## cox-7c (Cytochrome c oxidase polypeptide VIIc) in Caenorhabditis elegans

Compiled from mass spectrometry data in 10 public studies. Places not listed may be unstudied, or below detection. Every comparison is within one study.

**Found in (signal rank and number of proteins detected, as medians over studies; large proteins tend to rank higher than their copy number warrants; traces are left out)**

  intestine  no. 460 of 2100 (1 study)
  gonad  no. 700 of 2500 (1 study)
  adult worm  no. 670 of 2100 (1 study)
  whole organism  no. 1000 of 4300 (4 studies, 390 to 1900)
  whole animal  no. 2100 of 5200 (2 studies, 1300 to 2900)

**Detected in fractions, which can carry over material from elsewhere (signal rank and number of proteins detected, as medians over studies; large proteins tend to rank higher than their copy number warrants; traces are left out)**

  whole animal, polysomes  no. 790 of 2900 (1 study)

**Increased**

  insoluble fraction of lysate from non-synchronized hsp-17 deletion Caenorhabditis elegans heated at 37 °C | added Sip1 vs no added chaperone | 2-fold (n=4)

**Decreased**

  insoluble protein aggregates from Caenorhabditis elegans | day 6 vs day 0, wild type | quantified only in wt D0 (n=3)
  young adult Caenorhabditis elegans worms | vhl-1(ok161) mutant vs wild type | 3.3-fold (n=3)

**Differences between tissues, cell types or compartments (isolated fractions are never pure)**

  Caenorhabditis elegans | gonad vs intestine, single-worm tissue | 2.2-fold lower (n=6)
  Caenorhabditis elegans | gonad vs intestine, tissue pooled from five worms | 3.8-fold lower (n=4)